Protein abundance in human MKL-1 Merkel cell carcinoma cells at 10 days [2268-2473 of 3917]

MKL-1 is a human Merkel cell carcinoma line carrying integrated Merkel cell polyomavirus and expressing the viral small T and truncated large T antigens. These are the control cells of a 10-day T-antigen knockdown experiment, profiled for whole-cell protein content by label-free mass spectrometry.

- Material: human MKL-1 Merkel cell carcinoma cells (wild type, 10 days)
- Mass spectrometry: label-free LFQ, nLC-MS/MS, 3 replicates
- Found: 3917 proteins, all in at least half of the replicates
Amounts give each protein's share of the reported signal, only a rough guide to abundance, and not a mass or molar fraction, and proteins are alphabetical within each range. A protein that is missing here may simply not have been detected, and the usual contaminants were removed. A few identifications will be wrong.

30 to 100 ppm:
symbol	description
AARSD1	Alanyl-tRNA editing protein Aarsd1
ABI1	Abl interactor 1
ACOX1	Peroxisomal acyl-coenzyme A oxidase 1
ADD2	Beta-adducin
ADRM1	Proteasomal ubiquitin receptor ADRM1
AGAP3	Arf-GAP with GTPase, ANK repeat and PH domain-containing protein 3
AGL	Glycogen debranching enzyme
AGPAT2	1-acyl-sn-glycerol-3-phosphate acyltransferase beta
ALDH16A1	Aldehyde dehydrogenase family 16 member A1
ALDH4A1	Delta-1-pyrroline-5-carboxylate dehydrogenase, mitochondrial
ALG9	Alpha-1,2-mannosyltransferase ALG9
ANAPC1	Anaphase-promoting complex subunit 1
APIP	Methylthioribulose-1-phosphate dehydratase
ARHGAP18	Rho GTPase-activating protein 18
ARMC1	Armadillo repeat-containing protein 1
ATG5	Autophagy protein 5
ATP2B2	Plasma membrane calcium-transporting ATPase 2
ATP5MJ	ATP synthase F(0) complex subunit j, mitochondrial
ATP6AP1	V-type proton ATPase subunit S1
B2M	Beta-2-microglobulin
BABAM2	BRISC and BRCA1-A complex member 2
BZW2	eIF5-mimic protein 1
C11orf68	UPF0696 protein C11orf68
CALCOCO2	Calcium-binding and coiled-coil domain-containing protein 2
CASK	Peripheral plasma membrane protein CASK
CASP3	Caspase-3
CD81	CD81 antigen
CDC16	Cell division cycle protein 16 homolog
CDV3	Protein CDV3 homolog
CFDP1	Craniofacial development protein 1
CHN1	N-chimaerin
CIAPIN1	Anamorsin
CLPTM1L	Lipid scramblase CLPTM1L
CLPX	ATP-dependent clpX-like chaperone, mitochondrial
CLTB	Clathrin light chain B
CMSS1	Protein CMSS1
CNOT10	CCR4-NOT transcription complex subunit 10
CRYZ	Quinone oxidoreductase
DAGLB	Diacylglycerol lipase-beta
DAP3	Small ribosomal subunit protein mS29
DARS2	Aspartate--tRNA ligase, mitochondrial
DDI2	Protein DDI1 homolog 2
DDRGK1	DDRGK domain-containing protein 1
DDX41	Probable ATP-dependent RNA helicase DDX41
DHX38	Pre-mRNA-splicing factor ATP-dependent RNA helicase PRP16
DIDO1	Death-inducer obliterator 1
DNAJC10	DnaJ homolog subfamily C member 10
DUS3L	tRNA-dihydrouridine(47) synthase [NAD(P)(+)]-like
DUSP23	Dual specificity protein phosphatase 23
EIF2B3	Translation initiation factor eIF2B subunit gamma
ELMOD2	ELMO domain-containing protein 2
EML2	Echinoderm microtubule-associated protein-like 2
EP300/CREBBP	Histone acetyltransferase p300
ERMP1	Endoplasmic reticulum metallopeptidase 1
FAM3C	Protein FAM3C
FNTA	Protein farnesyltransferase/geranylgeranyltransferase type-1 subunit alpha
FSD1	Fibronectin type III and SPRY domain-containing protein 1
GATAD2B	Transcriptional repressor p66-beta
GIT1	ARF GTPase-activating protein GIT1
GNAI3	Guanine nucleotide-binding protein G(i) subunit alpha-3
GOLGA4	Golgin subfamily A member 4
GPD1L	Glycerol-3-phosphate dehydrogenase 1-like protein
GSTZ1	Maleylacetoacetate isomerase
HCCS	Holocytochrome c-type synthase
HEATR3	HEAT repeat-containing protein 3
HELLS	Lymphoid-specific helicase
HSPA14	Heat shock 70 kDa protein 14
INTS5	Integrator complex subunit 5
IRF2BP2	Interferon regulatory factor 2-binding protein 2
ISOC2	Isochorismatase domain-containing protein 2
KPNA3	Importin subunit alpha-4
LAMTOR5	Ragulator complex protein LAMTOR5
LEO1	RNA polymerase-associated protein LEO1
LIMA1	LIM domain and actin-binding protein 1
LRRC57	Leucine-rich repeat-containing protein 57
MAP2K4	Dual specificity mitogen-activated protein kinase kinase 4
MBOAT7	Membrane-bound acylglycerophosphatidylinositol O-acyltransferase MBOAT7
MCCC1	Methylcrotonoyl-CoA carboxylase subunit alpha, mitochondrial
MED1	Mediator of RNA polymerase II transcription subunit 1
MED24	Mediator of RNA polymerase II transcription subunit 24
MINPP1	Multiple inositol polyphosphate phosphatase 1
MMUT	Methylmalonyl-CoA mutase, mitochondrial
MRPL37	Large ribosomal subunit protein mL37
MRPL4	Large ribosomal subunit protein uL4m
MRPS23	Small ribosomal subunit protein mS23
NBAS	NBAS subunit of NRZ tethering complex
NCOR1	Nuclear receptor corepressor 1
NDUFA5	NADH dehydrogenase [ubiquinone] 1 alpha subcomplex subunit 5
NDUFB5	NADH dehydrogenase [ubiquinone] 1 beta subcomplex subunit 5, mitochondrial
NDUFB8	NADH dehydrogenase [ubiquinone] 1 beta subcomplex subunit 8, mitochondrial
NDUFS8	NADH dehydrogenase [ubiquinone] iron-sulfur protein 8, mitochondrial
NIP7	60S ribosome subunit biogenesis protein NIP7 homolog
NUDT2	Bis(5'-nucleosyl)-tetraphosphatase [asymmetrical]
NUP88	Nuclear pore complex protein Nup88
OXA1L	Mitochondrial inner membrane protein OXA1L
P4HA1	Prolyl 4-hydroxylase subunit alpha-1
PAK1	Serine/threonine-protein kinase PAK 1
PCBP3	Poly(rC)-binding protein 3
PCNP	PEST proteolytic signal-containing nuclear protein
PEF1	Peflin
PELO	Protein pelota homolog
PHF3	PHD finger protein 3
PHF6	PHD finger protein 6
PLCG1	1-phosphatidylinositol 4,5-bisphosphate phosphodiesterase gamma-1
PLEC	Plectin
PLGRKT	Plasminogen receptor (KT)
PMM2	Phosphomannomutase 2
POLA1	DNA polymerase alpha catalytic subunit
POLA2	DNA polymerase alpha subunit B
POLR2H	DNA-directed RNA polymerases I, II, and III subunit RPABC3
POU2F1/POU2F3	POU domain, class 2, transcription factor 1
PPFIA1	Liprin-alpha-1
PPWD1	Peptidylprolyl isomerase domain and WD repeat-containing protein 1
PRIM1	DNA primase small subunit
PRKAA1	5'-AMP-activated protein kinase catalytic subunit alpha-1
PSME4	Proteasome activator complex subunit 4
PSMG2	Proteasome assembly chaperone 2
QRICH1	Transcriptional regulator QRICH1
RAB27A	Ras-related protein Rab-27A
RABGGTA	Geranylgeranyl transferase type-2 subunit alpha
RALGAPB	Ral GTPase-activating protein subunit beta
RANBP9	Ran-binding protein 9
RBM22	Pre-mRNA-splicing factor RBM22
RBPJ	Recombining binding protein suppressor of hairless
RCOR2	REST corepressor 2
RELA	Transcription factor p65
RIOX1	Ribosomal oxygenase 1
RNASEH2A	Ribonuclease H2 subunit A
RNASET2	Ribonuclease T2
RNGTT	mRNA-capping enzyme
RRP1B	Ribosomal RNA processing protein 1 homolog B
SAP30BP	SAP30-binding protein
SEC23A	Protein transport protein Sec23A
SETD3	Actin-histidine N-methyltransferase
SH3GL2	Endophilin-A1
SH3GLB1	Endophilin-B1
SKIC2	Superkiller complex protein 2
SLC27A2	Long-chain fatty acid transport protein 2
SLC44A1	Choline transporter-like protein 1
SMARCD1	SWI/SNF-related matrix-associated actin-dependent regulator of chromatin subfamily D member 1
SPTLC2	Serine palmitoyltransferase 2
SRP19	Signal recognition particle 19 kDa protein
STAG1	Cohesin subunit SA-1
STK38	Serine/threonine-protein kinase 38
TBPL1	TATA box-binding protein-like 1
TDP2	Tyrosyl-DNA phosphodiesterase 2
TIMM17B	Mitochondrial import inner membrane translocase subunit Tim17-B
TJP1	Tight junction protein 1
TNKS1BP1	182 kDa tankyrase-1-binding protein
TOMM34	Mitochondrial import receptor subunit TOM34
TRMT61A	tRNA (adenine(58)-N(1))-methyltransferase catalytic subunit TRMT61A
TXLNG	Gamma-taxilin
UPF2	Regulator of nonsense transcripts 2
UTP14A	U3 small nucleolar RNA-associated protein 14 homolog A
VPS28	Vacuolar protein sorting-associated protein 28 homolog
WASHC5	WASH complex subunit 5
YARS2	Tyrosine--tRNA ligase, mitochondrial
ZCCHC3	Zinc finger CCHC domain-containing protein 3
ZNF385A	Zinc finger protein 385A
ZZEF1	Zinc finger ZZ-type and EF-hand domain-containing protein 1

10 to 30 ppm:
gene	protein
ACADVL	Very long-chain specific acyl-CoA dehydrogenase, mitochondrial
ARHGAP4	Rho GTPase-activating protein 4
ATL2	Atlastin-2
ATP6V1D	V-type proton ATPase subunit D
CDS2	Phosphatidate cytidylyltransferase 2
CPNE2	Copine-2
DCP1A	mRNA-decapping enzyme 1A
DDX47	Probable ATP-dependent RNA helicase DDX47
DOCK10	Dedicator of cytokinesis protein 10
ERGIC1	Endoplasmic reticulum-Golgi intermediate compartment protein 1
FLYWCH2	FLYWCH family member 2
GMPPA	Mannose-1-phosphate guanylyltransferase regulatory subunit alpha
GPRIN1	G protein-regulated inducer of neurite outgrowth 1
GPT2	Alanine aminotransferase 2
HMG20A	High mobility group protein 20A
INTS7	Integrator complex subunit 7
LARP4B	La-related protein 4B
LZIC	Protein LZIC
MEPCE	7SK snRNA methylphosphate capping enzyme
MIEN1	Migration and invasion enhancer 1
MLH1	DNA mismatch repair protein Mlh1
MUC1	Mucin-1
NBN	Nibrin
OARD1	ADP-ribose glycohydrolase OARD1
OGFR	Opioid growth factor receptor
OSBPL9	Oxysterol-binding protein-related protein 9
PCSK1	Neuroendocrine convertase 1
PKN2	Serine/threonine-protein kinase N2
POLR2D	DNA-directed RNA polymerase II subunit RPB4
PPP3R1	Calcineurin subunit B type 1
RBBP5	Retinoblastoma-binding protein 5
RBBP9	Serine hydrolase RBBP9
RDH11	Retinol dehydrogenase 11
RWDD1	RWD domain-containing protein 1
S100A1	Protein S100-A1
SDF2L1	Stromal cell-derived factor 2-like protein 1
SH3BGRL	Adapter SH3BGRL
SLC29A1	Equilibrative nucleoside transporter 1
SMPD4	Sphingomyelin phosphodiesterase 4
SPPL2A	Signal peptide peptidase-like 2A
UBE3C	Ubiquitin-protein ligase E3C
WDR3	WD repeat-containing protein 3
XRN1	5'-3' exoribonuclease 1
YTHDC2	3'-5' RNA helicase YTHDC2
YY1	Transcriptional repressor protein YY1
ZC3H4	Zinc finger CCCH domain-containing protein 4